**RNA 3'-terminal phosphate cyclase (RTCA), Gallus gallus**

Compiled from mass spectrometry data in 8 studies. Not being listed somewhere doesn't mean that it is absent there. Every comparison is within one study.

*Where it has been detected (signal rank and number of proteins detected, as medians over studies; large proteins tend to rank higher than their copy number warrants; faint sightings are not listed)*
• brain  rank 1000 of 6300 (1 study)
• breast muscle  rank 760 of 1300 (1 study)
• chondrogenic micromass culture  rank 1700 of 5900 (1 study)
• liver  rank 1700 of 5300 (1 study)
• midbrain  rank 1800 of 5800 (1 study)
• bursa of Fabricius (Gallus gallus with Reticuloendotheliosis virus)  rank 2200 of 5600 (1 study)
• DT40 cells  rank 2700 of 4100 (1 study)

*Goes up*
• chondrogenic micromass cultures from chicken embryonic limb bud chondroprogenitor cells; day 15 vs day 1 of chondrogenic culture: 1.8-fold (n=3)
• chondrogenic micromass cultures from chicken embryonic limb bud chondroprogenitor cells; day 6 vs day 1 of chondrogenic culture: 1.8-fold (n=3)

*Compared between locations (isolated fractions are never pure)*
• Gallus gallus embryo cells; migrasomes (collagen) vs cell body: 1.5-fold lower (n=3)
• Gallus gallus embryo cells; migrasomes (trypsin) vs cell body: 1.5-fold lower (n=2)